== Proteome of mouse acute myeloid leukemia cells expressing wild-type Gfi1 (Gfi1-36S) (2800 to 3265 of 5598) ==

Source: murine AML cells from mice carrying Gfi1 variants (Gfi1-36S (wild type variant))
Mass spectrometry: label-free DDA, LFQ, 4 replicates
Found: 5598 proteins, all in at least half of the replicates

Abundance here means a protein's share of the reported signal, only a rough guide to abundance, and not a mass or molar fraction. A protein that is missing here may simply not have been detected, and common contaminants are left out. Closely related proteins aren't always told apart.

Sec62 (Translocation protein SEC62): 34 ppm; Rbpj (Recombining binding protein suppressor of hairless): 34 ppm; Gipc1 (PDZ domain-containing protein GIPC1): 34 ppm; Cnot11 (CCR4-NOT transcription complex subunit 11): 34 ppm; Thoc6 (THO complex subunit 6 homolog): 34 ppm; Rbbp6 (E3 ubiquitin-protein ligase RBBP6): 34 ppm; Trmt61a (tRNA (adenine(58)-N(1))-methyltransferase catalytic subunit TRMT61A): 34 ppm; Sgsh (Heparan N-sulfatase): 34 ppm; Casp2 (Caspase-2): 33 ppm; Sap130 (Histone deacetylase complex subunit SAP130): 33 ppm; Rbbp5 (Retinoblastoma-binding protein 5): 33 ppm.
Gripap1 (GRIP1-associated protein 1): 33 ppm; Tbck (TBC domain-containing protein kinase-like protein): 33 ppm; Srpra (Signal recognition particle receptor subunit alpha): 33 ppm; Pecam1 (Platelet endothelial cell adhesion molecule): 33 ppm; Arhgap27 (Rho GTPase-activating protein 27): 33 ppm; Timm8b (Mitochondrial import inner membrane translocase subunit Tim8 B): 33 ppm; Ppip5k2 (Inositol hexakisphosphate and diphosphoinositol-pentakisphosphate kinase 2): 33 ppm; Ccdc50 (Coiled-coil domain-containing protein 50): 33 ppm; Fxr2 (RNA-binding protein FXR2): 33 ppm; Pgam5 (Serine/threonine-protein phosphatase PGAM5, mitochondrial): 33 ppm; Trmt1 (tRNA (guanine(26)-N(2))-dimethyltransferase): 33 ppm.
Gmeb2 (Glucocorticoid modulatory element-binding protein 2): 33 ppm; Endod1 (Endonuclease domain-containing 1 protein): 33 ppm; Ptgr3 (Prostaglandin reductase-3): 33 ppm; Irf2bp1 (Interferon regulatory factor 2-binding protein 1): 33 ppm; Ssbp1 (Single-stranded DNA-binding protein, mitochondrial): 33 ppm; Trmt5 (tRNA (guanine(37)-N(1))-methyltransferase): 33 ppm; Arfgap1 (ADP-ribosylation factor GTPase-activating protein 1): 33 ppm; Inpp5b (Type II inositol 1,4,5-trisphosphate 5-phosphatase): 33 ppm; Npl (N-acetylneuraminate lyase): 33 ppm; Ndufs7 (NADH dehydrogenase [ubiquinone] iron-sulfur protein 7, mitochondrial): 33 ppm; Prpf38b (Pre-mRNA-splicing factor 38B): 33 ppm.
Akr7a2 (Aflatoxin B1 aldehyde reductase member 2): 33 ppm; Gnl2 (Nucleolar GTP-binding protein 2): 33 ppm; Gfpt1 (Glutamine--fructose-6-phosphate aminotransferase [isomerizing] 1): 33 ppm; Abhd12 (Lysophosphatidylserine lipase ABHD12): 33 ppm; Ppm1h (Protein phosphatase 1H): 33 ppm; Wdr11 (WD repeat-containing protein 11): 33 ppm; Smarcd1 (SWI/SNF-related matrix-associated actin-dependent regulator of chromatin subfamily D member 1): 33 ppm; Arhgef10l (Rho guanine nucleotide exchange factor 10-like protein): 33 ppm; Nup43 (Nucleoporin Nup43): 33 ppm; Atp11b (Phospholipid-transporting ATPase IF): 32 ppm; Cog2 (Conserved oligomeric Golgi complex subunit 2): 32 ppm.
Nip7 (60S ribosome subunit biogenesis protein NIP7 homolog): 32 ppm; Lzic (Protein LZIC): 32 ppm; Ccm2 (Cerebral cavernous malformations protein 2 homolog): 32 ppm; Cd99 (CD99 antigen): 32 ppm; Rab4b (Ras-related protein Rab-4B): 32 ppm; Odr4 (Protein odr-4 homolog): 32 ppm; Akap9 (A-kinase anchor protein 9): 32 ppm; Usp16 (Ubiquitin carboxyl-terminal hydrolase 16): 32 ppm; Map3k20 (Mitogen-activated protein kinase kinase kinase 20): 32 ppm; Ppm1a (Protein phosphatase 1A): 32 ppm; Chmp2a (Charged multivesicular body protein 2a): 32 ppm.
Tst (Thiosulfate sulfurtransferase): 32 ppm; Nosip (Nitric oxide synthase-interacting protein): 32 ppm; Trappc12 (Trafficking protein particle complex subunit 12): 32 ppm; Scyl2 (SCY1-like protein 2): 32 ppm; Gng2 (Guanine nucleotide-binding protein G(I)/G(S)/G(O) subunit gamma-2): 32 ppm; Cryzl2 (Quinone oxidoreductase-like protein 2): 32 ppm; Utp6 (U3 small nucleolar RNA-associated protein 6 homolog): 32 ppm; Acp6 (Lysophosphatidic acid phosphatase type 6): 32 ppm; Tut7 (Terminal uridylyltransferase 7): 32 ppm; Asap1 (Arf-GAP with SH3 domain, ANK repeat and PH domain-containing protein 1): 32 ppm; Dck (Deoxycytidine kinase): 32 ppm.
Tmem165 (Putative divalent cation/proton antiporter TMEM165): 32 ppm; Araf (Serine/threonine-protein kinase A-Raf): 32 ppm; Itpr1 (Inositol 1,4,5-trisphosphate-gated calcium channel ITPR1): 32 ppm; Cep170 (Centrosomal protein of 170 kDa): 32 ppm; Lin7c (Protein lin-7 homolog C): 32 ppm; Rbl1 (Retinoblastoma-like protein 1): 32 ppm; Bicd2 (Protein bicaudal D homolog 2): 32 ppm; Srgap2 (SLIT-ROBO Rho GTPase-activating protein 2): 32 ppm; Sbno1 (Protein strawberry notch homolog 1): 32 ppm; Cdk13 (Cyclin-dependent kinase 13): 32 ppm; Ythdc1 (YTH domain-containing protein 1): 31 ppm.
Stk17b (Serine/threonine-protein kinase 17B): 31 ppm; Spg21 (Maspardin): 31 ppm; Prkaca (cAMP-dependent protein kinase catalytic subunit alpha): 31 ppm; Mrpl38 (Large ribosomal subunit protein mL38): 31 ppm; Smap2 (Stromal membrane-associated protein 2): 31 ppm; Galt (Galactose-1-phosphate uridylyltransferase): 31 ppm; Sh3glb2 (Endophilin-B2): 31 ppm; Inf2 (Inverted formin-2): 31 ppm; Rexo2 (Oligoribonuclease, mitochondrial): 31 ppm; Exosc8 (Exosome complex component RRP43): 31 ppm; Sf3b6 (Splicing factor 3B subunit 6): 31 ppm.
Oga (Protein O-GlcNAcase): 31 ppm; Cebpe (CCAAT/enhancer-binding protein epsilon): 31 ppm; Mrps9 (Small ribosomal subunit protein uS9m): 31 ppm; Ints6 (Integrator complex subunit 6): 31 ppm; Urb2 (URB2 ribosome biogenesis 2 homolog (S. cerevisiae)): 31 ppm; Trafd1 (TRAF-type zinc finger domain-containing protein 1): 31 ppm; Usp10 (Ubiquitin carboxyl-terminal hydrolase 10): 31 ppm; Phka2 (Phosphorylase b kinase regulatory subunit alpha, liver isoform): 31 ppm; Pum1 (Pumilio homolog 1): 31 ppm; Adprs (ADP-ribosylhydrolase ARH3): 31 ppm; Nup35 (Nucleoporin NUP35): 31 ppm.
Lsg1 (Large subunit GTPase 1 homolog): 31 ppm; Paf1 (RNA polymerase II-associated factor 1 homolog): 31 ppm; Mrpl44 (Large ribosomal subunit protein mL44): 31 ppm; Sp3 (Transcription factor Sp3): 31 ppm; Setd3 (Actin-histidine N-methyltransferase): 31 ppm; Hmgcs1 (Hydroxymethylglutaryl-CoA synthase, cytoplasmic): 31 ppm; Rp2 (Protein XRP2): 31 ppm; Txnrd2 (Thioredoxin reductase 2, mitochondrial): 31 ppm; Sema4a (Semaphorin-4A): 30 ppm; Naa20 (N-alpha-acetyltransferase 20): 30 ppm; Phip (PH-interacting protein): 30 ppm.
Ak6 (Adenylate kinase isoenzyme 6): 30 ppm; Mpi (Mannose-6-phosphate isomerase): 30 ppm; Cd2bp2 (CD2 antigen cytoplasmic tail-binding protein 2): 30 ppm; Zranb2 (Zinc finger Ran-binding domain-containing protein 2): 30 ppm; Dffa (DNA fragmentation factor subunit alpha): 30 ppm; Selplg (P-selectin glycoprotein ligand 1): 30 ppm; Tmem109 (Voltage-gated monoatomic cation channel TMEM109): 30 ppm; Htatip2 (Protein HTATIP2): 30 ppm; Morf4l2 (Mortality factor 4-like protein 2): 30 ppm; Tor4a (Torsin-4A): 30 ppm; Sell (L-selectin): 30 ppm.
Nol8 (Nucleolar protein 8): 30 ppm; Fcho1 (F-BAR domain only protein 1): 30 ppm; Znfx1 (NFX1-type zinc finger-containing protein 1): 30 ppm; Gk/Gk2 (Glycerol kinase): 30 ppm; Ktn1 (Kinectin): 30 ppm; Hip1 (Huntingtin-interacting protein 1): 30 ppm; Paxbp1 (PAX3- and PAX7-binding protein 1): 30 ppm; Dpp7 (Dipeptidyl peptidase 2): 30 ppm; Slc1a5 (Neutral amino acid transporter B(0)): 30 ppm; Chchd6 (MICOS complex subunit Mic25): 30 ppm; Qrich1 (Transcriptional regulator QRICH1): 30 ppm.
Rragc (Ras-related GTP-binding protein C): 30 ppm; Ppp4r1 (Serine/threonine-protein phosphatase 4 regulatory subunit 1): 30 ppm; Klhdc4 (Kelch domain-containing protein 4): 30 ppm; Surf6 (Surfeit locus protein 6): 30 ppm; Aatf (Protein AATF): 30 ppm; Mcu (Calcium uniporter protein, mitochondrial): 30 ppm; Pex19 (Peroxisomal biogenesis factor 19): 30 ppm; Pik3ap1 (Phosphoinositide 3-kinase adapter protein 1): 30 ppm; Clpp (ATP-dependent Clp protease proteolytic subunit, mitochondrial): 30 ppm; Tmbim6 (Bax inhibitor 1): 30 ppm; Scamp1 (Secretory carrier-associated membrane protein 1): 30 ppm.
Cul4a (Cullin-4A): 30 ppm; Runx1 (Runt-related transcription factor 1): 30 ppm; Mfsd1 (Lysosomal dipeptide transporter MFSD1): 30 ppm; Zmynd8 (Zinc finger, MYND-type containing 8): 30 ppm; Wac (WW domain-containing adapter protein with coiled-coil): 30 ppm; Apool (MICOS complex subunit Mic27): 30 ppm; Specc1l (Cytospin-A): 30 ppm; Cdc23 (Cell division cycle protein 23 homolog): 30 ppm; Rad51 (DNA repair protein RAD51 homolog 1): 30 ppm; Fnta (Protein farnesyltransferase/geranylgeranyltransferase type-1 subunit alpha): 30 ppm; Chchd4 (Mitochondrial intermembrane space import and assembly protein 40): 30 ppm.
Ankrd28 (Serine/threonine-protein phosphatase 6 regulatory ankyrin repeat subunit A): 30 ppm; Hnrnph3 (Heterogeneous nuclear ribonucleoprotein H3): 29 ppm; Mpdu1 (Mannose-P-dolichol utilization defect 1 protein): 29 ppm; Parp2 (Poly [ADP-ribose] polymerase 2): 29 ppm; Fam162a (Protein FAM162A): 29 ppm; Cryzl1 (Quinone oxidoreductase-like protein 1): 29 ppm; Evl (Ena/VASP-like protein): 29 ppm; Psd4 (PH and SEC7 domain-containing protein 4): 29 ppm; Sdcbp (Syntenin-1): 29 ppm; Kiaa2013 (Uncharacterized protein KIAA2013): 29 ppm; Ddx24 (ATP-dependent RNA helicase DDX24): 29 ppm.
Polr2j (DNA-directed RNA polymerase II subunit RPB11): 29 ppm; Ptms (Parathymosin): 29 ppm; Champ1 (Chromosome alignment-maintaining phosphoprotein 1): 29 ppm; Med23 (Mediator of RNA polymerase II transcription subunit 23): 29 ppm; Eif2b4 (Translation initiation factor eIF2B subunit delta): 29 ppm; Fhod1 (FH1/FH2 domain-containing protein 1): 29 ppm; Inpp4a (Inositol polyphosphate-4-phosphatase type I A): 29 ppm; Nln (Neurolysin, mitochondrial): 29 ppm; Prpf38a (Pre-mRNA-splicing factor 38A): 29 ppm; Pts (6-pyruvoyl tetrahydrobiopterin synthase): 29 ppm; Kras (GTPase KRas): 29 ppm.
Ptpra (Receptor-type tyrosine-protein phosphatase alpha): 29 ppm; Tmem256 (Transmembrane protein 256): 29 ppm; Pigk (GPI-anchor transamidase): 29 ppm; Arhgap18 (Rho GTPase-activating protein 18): 29 ppm; Prune1 (Exopolyphosphatase PRUNE1): 29 ppm; Brd3 (Bromodomain-containing protein 3): 29 ppm; Gss (Glutathione synthetase): 29 ppm; Dusp3 (Dual specificity protein phosphatase 3): 29 ppm; Med14 (Mediator of RNA polymerase II transcription subunit 14): 29 ppm; Emc7 (Endoplasmic reticulum membrane protein complex subunit 7): 29 ppm; Anapc4 (Anaphase-promoting complex subunit 4): 29 ppm.
Psmf1 (Proteasome inhibitor PI31 subunit): 29 ppm; Myef2 (Myelin expression factor 2): 29 ppm; Znf830 (Zinc finger protein 830): 29 ppm; Sbf1 (Myotubularin-related protein 5): 29 ppm; Dyrk1a (Dual specificity tyrosine-phosphorylation-regulated kinase 1A): 29 ppm; Nucks1 (Nuclear ubiquitous casein and cyclin-dependent kinase substrate 1): 29 ppm; Nudt14 (Uridine diphosphate glucose pyrophosphatase NUDT14): 28 ppm; Tbce (Tubulin-specific chaperone E): 28 ppm; Wdr81 (WD repeat-containing protein 81): 28 ppm; Rnf31 (E3 ubiquitin-protein ligase RNF31): 28 ppm; Actr10 (Actin-related protein 10): 28 ppm.
Atf7 (Cyclic AMP-dependent transcription factor ATF-7): 28 ppm; Wdr48 (WD repeat-containing protein 48): 28 ppm; Tlr9 (Toll-like receptor 9): 28 ppm; Tk1 (Thymidine kinase, cytosolic): 28 ppm; Ate1 (Arginyl-tRNA--protein transferase 1): 28 ppm; Bcs1l (Mitochondrial chaperone BCS1): 28 ppm; Ipo8 (Importin-8): 28 ppm; Akr1c13 (Aldo-keto reductase family 1 member C13): 28 ppm; Exosc6 (Exosome complex component MTR3): 28 ppm; Acsf2 (Medium-chain acyl-CoA ligase ACSF2, mitochondrial): 28 ppm; Gclc (Glutamate--cysteine ligase catalytic subunit): 28 ppm.
Ubxn6 (UBX domain-containing protein 6): 28 ppm; Selenof (Selenoprotein F): 28 ppm; Isy1 (Pre-mRNA-splicing factor ISY1 homolog): 28 ppm; Tbc1d23 (TBC1 domain family member 23): 28 ppm; Lage3 (EKC/KEOPS complex subunit Lage3): 28 ppm; Polr1a (DNA-directed RNA polymerase I subunit RPA1): 28 ppm; Timm9 (Mitochondrial import inner membrane translocase subunit Tim9): 28 ppm; Tle3 (Transducin-like enhancer protein 3): 28 ppm; Tln2 (Talin-2): 28 ppm; Mrpl10 (Large ribosomal subunit protein uL10m): 28 ppm; Mrps35 (Small ribosomal subunit protein mS35): 28 ppm.
Rap2c (Ras-related protein Rap-2c): 28 ppm; Heatr6 (HEAT repeat-containing protein 6): 28 ppm; Txndc9 (Thioredoxin domain-containing protein 9): 28 ppm; Ndc80 (Kinetochore protein NDC80 homolog): 28 ppm; Tsg101 (Tumor susceptibility gene 101 protein): 28 ppm; Anapc2 (Anaphase-promoting complex subunit 2): 28 ppm; Ciao2b (Cytosolic iron-sulfur assembly component 2B): 28 ppm; Dbr1 (Lariat debranching enzyme): 28 ppm; Oxsm (3-oxoacyl-[acyl-carrier-protein] synthase, mitochondrial): 28 ppm; Stxbp5 (Syntaxin-binding protein 5): 28 ppm; Jak3 (Tyrosine-protein kinase JAK3): 27 ppm.
Nob1 (RNA-binding protein NOB1): 27 ppm; Slc12a9 (Solute carrier family 12 member 9): 27 ppm; Cebpa (CCAAT/enhancer-binding protein alpha): 27 ppm; Aamp (Angio-associated migratory cell protein): 27 ppm; Vti1b (Vesicle transport through interaction with t-SNAREs homolog 1B): 27 ppm; Trappc13 (Trafficking protein particle complex subunit 13): 27 ppm; Ubxn4 (UBX domain-containing protein 4): 27 ppm; Cdk5rap3 (CDK5 regulatory subunit-associated protein 3): 27 ppm; Napg (Gamma-soluble NSF attachment protein): 27 ppm; Tssc4 (U5 small nuclear ribonucleoprotein TSSC4): 27 ppm; Agl (Glycogen debranching enzyme): 27 ppm.
Atl2 (Atlastin-2): 27 ppm; Psph (Phosphoserine phosphatase): 27 ppm; Nt5c3b (7-methylguanosine phosphate-specific 5'-nucleotidase): 27 ppm; Ubqln4 (Ubiquilin-4): 27 ppm; Ppp1r2 (Protein phosphatase inhibitor 2): 27 ppm; Comtd1 (Catechol O-methyltransferase domain-containing protein 1): 27 ppm; Cbll1 (E3 ubiquitin-protein ligase Hakai): 27 ppm; Ubr7 (Putative E3 ubiquitin-protein ligase UBR7): 27 ppm; Limd1 (LIM domain-containing protein 1): 27 ppm; Galnt1 (Polypeptide N-acetylgalactosaminyltransferase 1): 27 ppm; Sphk2 (Sphingosine kinase 2): 27 ppm.
Zmiz1 (Zinc finger MIZ domain-containing protein 1): 27 ppm; Msto1 (Protein misato homolog 1): 27 ppm; Dcaf13 (DDB1- and CUL4-associated factor 13): 27 ppm; Ppif (Peptidyl-prolyl cis-trans isomerase F, mitochondrial): 27 ppm; Mrpl46 (Large ribosomal subunit protein mL46): 27 ppm; Dohh (Deoxyhypusine hydroxylase): 27 ppm; Rasa1 (Ras GTPase-activating protein 1): 27 ppm; Myh3 (Myosin-3): 27 ppm; Nit1 (Deaminated glutathione amidase): 27 ppm; Fam98c (Family with sequence similarity 98, member C): 27 ppm; Pdhx (Pyruvate dehydrogenase protein X component, mitochondrial): 27 ppm.
Ifitm3 (Interferon-induced transmembrane protein 3): 27 ppm; Rabl6 (Rab-like protein 6): 27 ppm; Psmg3 (Proteasome assembly chaperone 3): 27 ppm; Plcl2 (Inactive phospholipase C-like protein 2): 27 ppm; Ufsp2 (Ufm1-specific protease 2): 27 ppm; Leo1 (RNA polymerase-associated protein LEO1): 27 ppm; Prodh (Proline dehydrogenase 1, mitochondrial): 27 ppm; Efr3a (Protein EFR3 homolog A): 27 ppm; Acap2 (Arf-GAP with coiled-coil, ANK repeat and PH domain-containing protein 2): 27 ppm; Ndufs8 (NADH dehydrogenase [ubiquinone] iron-sulfur protein 8, mitochondrial): 27 ppm; Commd4 (COMM domain-containing protein 4): 27 ppm.
Cnot10 (CCR4-NOT transcription complex subunit 10): 27 ppm; Tmem11 (Transmembrane protein 11, mitochondrial): 27 ppm; Ppox (Protoporphyrinogen oxidase): 27 ppm; Ndufv2 (NADH dehydrogenase [ubiquinone] flavoprotein 2, mitochondrial): 27 ppm; Otud6b (Deubiquitinase OTUD6B): 27 ppm; Sh3gl1 (Endophilin-A2): 27 ppm; Ube4a (Ubiquitin conjugation factor E4 A): 26 ppm; Gstm2 (Glutathione S-transferase Mu 2): 26 ppm; Lsm7 (U6 snRNA-associated Sm-like protein LSm7): 26 ppm; Strn4 (Striatin-4): 26 ppm; Arid4a (AT-rich interactive domain-containing protein 4A): 26 ppm.
Tmem30a (Cell cycle control protein 50A): 26 ppm; Dguok (Deoxyguanosine kinase, mitochondrial): 26 ppm; Rnf2 (E3 ubiquitin-protein ligase RING2): 26 ppm; Polr2g (DNA-directed RNA polymerase II subunit RPB7): 26 ppm; Hdac6 (Protein deacetylase HDAC6): 26 ppm; Itgb7 (Integrin beta-7): 26 ppm; Atp6ap1 (V-type proton ATPase subunit S1): 26 ppm; Senp1 (Sentrin-specific protease 1): 26 ppm; Cdk7 (Cyclin-dependent kinase 7): 26 ppm; Ints5 (Integrator complex subunit 5): 26 ppm; Ly6e (Lymphocyte antigen 6E): 26 ppm.
Atp6v0a1 (V-type proton ATPase 116 kDa subunit a 1): 26 ppm; Vps33b (Vacuolar protein sorting-associated protein 33B): 26 ppm; Exoc8 (Exocyst complex component 8): 26 ppm; Hectd3 (E3 ubiquitin-protein ligase HECTD3): 26 ppm; Pacs1 (Phosphofurin acidic cluster sorting protein 1): 26 ppm; Lnpk (Endoplasmic reticulum junction formation protein lunapark): 26 ppm; Stambp (STAM-binding protein): 26 ppm; Cst7 (Cystatin-F): 26 ppm; Wdr37 (WD repeat-containing protein 37): 26 ppm; Ferry3 (FERRY endosomal RAB5 effector complex subunit 3): 26 ppm; RtcA (RNA 3'-terminal phosphate cyclase): 26 ppm.
Brd7 (Bromodomain-containing protein 7): 26 ppm; Cmss1 (Protein CMSS1): 26 ppm; Mef2d (Myocyte-specific enhancer factor 2D): 26 ppm; Tnnc2 (Troponin C, skeletal muscle): 26 ppm; Ddx52 (Probable ATP-dependent RNA helicase DDX52): 26 ppm; Stk24 (Serine/threonine-protein kinase 24): 26 ppm; Exoc3 (Exocyst complex component 3): 26 ppm; Prg2 (Bone marrow proteoglycan): 26 ppm; Saal1 (Protein SAAL1): 26 ppm; Arl6ip5 (PRA1 family protein 3): 26 ppm; Tubgcp3 (Gamma-tubulin complex component 3): 26 ppm.
Phf8 (Histone lysine demethylase PHF8): 26 ppm; Hsd17b8 ((3R)-3-hydroxyacyl-CoA dehydrogenase): 26 ppm; Tdrd3 (Tudor domain-containing protein 3): 26 ppm; Znf148 (Zinc finger protein 148): 26 ppm; Cyria (CYFIP-related Rac1 interactor A): 26 ppm; Plod1 (Procollagen-lysine,2-oxoglutarate 5-dioxygenase 1): 26 ppm; Trmt10c (tRNA methyltransferase 10 homolog C): 26 ppm; Sil1 (Nucleotide exchange factor SIL1): 26 ppm; Kmt2d (Histone-lysine N-methyltransferase 2D): 26 ppm; Pdpk1 (3-phosphoinositide-dependent protein kinase 1): 26 ppm; Rbm42 (RNA-binding protein 42): 26 ppm.
Haus5 (HAUS augmin-like complex subunit 5): 26 ppm; Dennd4b (DENN domain-containing protein 4B): 26 ppm; Pfkfb3 (6-phosphofructo-2-kinase/fructose-2,6-biphosphatase 3): 26 ppm; Ctbs (Di-N-acetylchitobiase): 26 ppm; Bud23 (18S rRNA (guanine-N(7))-methyltransferase): 25 ppm; Ndufaf7 (Protein arginine methyltransferase NDUFAF7, mitochondrial): 25 ppm; Tamm41 (Phosphatidate cytidylyltransferase, mitochondrial): 25 ppm; Nelfe (Negative elongation factor E): 25 ppm; Rwdd1 (RWD domain-containing protein 1): 25 ppm; Prxl2b (Prostamide/prostaglandin F synthase): 25 ppm; Srbd1 (S1 RNA-binding domain-containing protein 1): 25 ppm.
Incenp (Inner centromere protein): 25 ppm; Wbp2 (WW domain-binding protein 2): 25 ppm; Znf512 (Zinc finger protein 512): 25 ppm; Pop1 (Processing of precursor 1, ribonuclease P/MRP family, (S. cerevisiae)): 25 ppm; Cwc27 (Spliceosome-associated protein CWC27 homolog): 25 ppm; Syap1 (Synapse-associated protein 1): 25 ppm; Arsa (Arylsulfatase A): 25 ppm; Vma22 (Vacuolar ATPase assembly protein VMA22): 25 ppm; Ehmt1 (Histone-lysine N-methyltransferase EHMT1): 25 ppm; Clk3 (Dual specificity protein kinase CLK3): 25 ppm; Ascc3 (Activating signal cointegrator 1 complex subunit 3): 25 ppm.
Gas7 (Growth arrest-specific protein 7): 25 ppm; Prpf39 (Pre-mRNA-processing factor 39): 25 ppm; Timm10 (Mitochondrial import inner membrane translocase subunit Tim10): 25 ppm; Rnasel (2-5A-dependent ribonuclease): 25 ppm; Mefv (Pyrin): 25 ppm; Gns (N-acetylglucosamine-6-sulfatase): 25 ppm; Hck (Tyrosine-protein kinase HCK): 25 ppm; Mrps23 (Small ribosomal subunit protein mS23): 25 ppm; Scyl1 (N-terminal kinase-like protein): 25 ppm; Taf6 (Transcription initiation factor TFIID subunit 6): 25 ppm; Commd1 (COMM domain-containing protein 1): 25 ppm.
Runx2 (Runt-related transcription factor 2): 25 ppm; Hsdl1 (Inactive hydroxysteroid dehydrogenase-like protein 1): 25 ppm; Tab1 (TGF-beta-activated kinase 1 and MAP3K7-binding protein 1): 25 ppm; Mov10 (Putative helicase MOV-10): 25 ppm; Ppp1r14b (Protein phosphatase 1 regulatory subunit 14B): 25 ppm; Traf3ip3 (TRAF3-interacting JNK-activating modulator): 25 ppm; Aldoc (Fructose-bisphosphate aldolase C): 25 ppm; Irag2 (Inositol 1,4,5-triphosphate receptor associated 2): 25 ppm; Ctdspl2 (CTD small phosphatase-like protein 2): 25 ppm; Hibadh (3-hydroxyisobutyrate dehydrogenase, mitochondrial): 25 ppm; Ncor2 (Nuclear receptor corepressor 2): 25 ppm.
Wdr74 (WD repeat-containing protein 74): 25 ppm; Selenoh (Selenoprotein H): 25 ppm; Mtmr6 (Phosphatidylinositol-3,5-bisphosphate 3-phosphatase MTMR6): 25 ppm; Rftn1 (Raftlin): 25 ppm; Ctu2 (Cytoplasmic tRNA 2-thiolation protein 2): 25 ppm; Mcrip1 (Mapk-regulated corepressor-interacting protein 1): 25 ppm; Mettl16 (RNA N(6)-adenosine-methyltransferase METTL16): 25 ppm; Akap10 (A-kinase anchor protein 10, mitochondrial): 25 ppm; Aup1 (Lipid droplet-regulating VLDL assembly factor AUP1): 25 ppm; Slc25a22 (Mitochondrial glutamate carrier 1): 25 ppm; Gtf3c5 (General transcription factor 3C polypeptide 5): 25 ppm.
Uap1 (UDP-N-acetylhexosamine pyrophosphorylase): 25 ppm; Ttc1 (Tetratricopeptide repeat protein 1): 25 ppm; Ptpn23 (Tyrosine-protein phosphatase non-receptor type 23): 25 ppm; Pip4k2b (Phosphatidylinositol 5-phosphate 4-kinase type-2 beta): 24 ppm; Q91V76 (Ester hydrolase C11orf54 homolog): 24 ppm; Plekhf2 (Pleckstrin homology domain-containing family F member 2): 24 ppm; Unc45a (Protein unc-45 homolog A): 24 ppm; Chmp1a (Charged multivesicular body protein 1a): 24 ppm; Srsf4 (Serine/arginine-rich splicing factor 4): 24 ppm; Nceh1 (Neutral cholesterol ester hydrolase 1): 24 ppm; Ccdc25 (Coiled-coil domain-containing protein 25): 24 ppm.
Derl1 (Derlin-1): 24 ppm; Pdia5 (Protein disulfide-isomerase A5): 24 ppm; Gcfc2 (Intron Large complex component GCFC2): 24 ppm; Ints10 (Integrator complex subunit 10): 24 ppm; Pi4k2a (Phosphatidylinositol 4-kinase type 2-alpha): 24 ppm; Rcn2 (Reticulocalbin-2): 24 ppm; Gpaa1 (GPI-anchor transamidase component GPAA1): 24 ppm; Ddrgk1 (DDRGK domain-containing protein 1): 24 ppm; Prmt3 (Protein arginine N-methyltransferase 3): 24 ppm; Usp48 (Ubiquitin carboxyl-terminal hydrolase 48): 24 ppm; Rbm38/Rbm24 (RNA-binding protein 38): 24 ppm.
Cdca8 (Borealin): 24 ppm; Gpkow (G-patch domain and KOW motifs-containing protein): 24 ppm; Toe1 (Target of EGR1 protein 1): 24 ppm; Rel (Proto-oncogene c-Rel): 24 ppm; Tnni2 (Troponin I, fast skeletal muscle): 24 ppm; Chtf18 (Chromosome transmission fidelity protein 18 homolog): 24 ppm; Scarb2 (Lysosome membrane protein 2): 24 ppm; Carm1 (Histone-arginine methyltransferase CARM1): 24 ppm; Sfr1 (Swi5-dependent recombination DNA repair protein 1 homolog): 24 ppm; Grk6 (G protein-coupled receptor kinase 6): 24 ppm; Aga (N(4)-(beta-N-acetylglucosaminyl)-L-asparaginase): 24 ppm.
Kdm2a (Lysine-specific demethylase 2A): 24 ppm; Siae (Sialate O-acetylesterase): 24 ppm; Rraga (Ras-related GTP-binding protein A): 24 ppm; Nedd8 (Ubiquitin-like protein NEDD8): 24 ppm; Mettl3 (N(6)-adenosine-methyltransferase catalytic subunit METTL3): 24 ppm; Strbp (Spermatid perinuclear RNA-binding protein): 24 ppm; Ints14 (Integrator complex subunit 14): 24 ppm; Slpi (Antileukoproteinase): 24 ppm; Cpq (Carboxypeptidase Q): 24 ppm; Osbpl11 (Oxysterol-binding protein-related protein 11): 24 ppm; Chst12 (Carbohydrate sulfotransferase 12): 24 ppm.
Qtrt2 (Queuine tRNA-ribosyltransferase accessory subunit 2): 24 ppm; Dnajc11 (DnaJ homolog subfamily C member 11): 24 ppm; Taco1 (Translational activator of cytochrome c oxidase 1): 24 ppm; Znf593 (Zinc finger protein 593): 24 ppm; Rnf113a2 (Ring finger protein 113A2): 24 ppm; Upf2 (Regulator of nonsense transcripts 2): 24 ppm; Tacc1 (Transforming acidic coiled-coil-containing protein 1): 24 ppm; Ythdc2 (3'-5' RNA helicase YTHDC2): 24 ppm; Sfswap (Splicing factor, suppressor of white-apricot homolog): 24 ppm; Gopc (Golgi-associated PDZ and coiled-coil motif-containing protein): 24 ppm; Ankrd17 (Ankyrin repeat domain-containing protein 17): 24 ppm.
Parp9 (Protein mono-ADP-ribosyltransferase PARP9): 24 ppm; Rabggta (Geranylgeranyl transferase type-2 subunit alpha): 24 ppm; Man1a1 (Mannosyl-oligosaccharide 1,2-alpha-mannosidase IA): 24 ppm; Nipsnap2 (Protein NipSnap homolog 2): 24 ppm; Spns1 (Protein spinster homolog 1): 24 ppm; Srek1 (Splicing regulatory glutamine/lysine-rich protein 1): 24 ppm; Uba5 (Ubiquitin-like modifier-activating enzyme 5): 24 ppm; Rfx1 (MHC class II regulatory factor RFX1): 24 ppm; Osbpl2 (Oxysterol-binding protein-related protein 2): 24 ppm; Fhip2a (FHF complex subunit HOOK interacting protein 2A): 24 ppm; Pno1 (RNA-binding protein PNO1): 23 ppm.
Bcor (BCL-6 corepressor): 23 ppm; Dcakd (Dephospho-CoA kinase domain-containing protein): 23 ppm; Vrk2 (Serine/threonine-protein kinase VRK2): 23 ppm; Tmx2 (Thioredoxin-related transmembrane protein 2): 23 ppm; Synrg (Synergin gamma): 23 ppm; Mtnd4 (NADH-ubiquinone oxidoreductase chain 4): 23 ppm; Ccdc9 (Coiled-coil domain-containing protein 9): 23 ppm; Yipf5 (Protein YIPF5): 23 ppm; G6pc3 (Glucose-6-phosphatase 3): 23 ppm; Synj1 (Synaptojanin-1): 23 ppm; Mccc1 (Methylcrotonoyl-CoA carboxylase subunit alpha, mitochondrial): 23 ppm.
Ubl5 (Ubiquitin-like protein 5): 23 ppm; Polr1c (DNA-directed RNA polymerases I and III subunit RPAC1): 23 ppm; Pold3 (DNA polymerase delta subunit 3): 23 ppm; Pom121 (Nuclear envelope pore membrane protein POM 121): 23 ppm.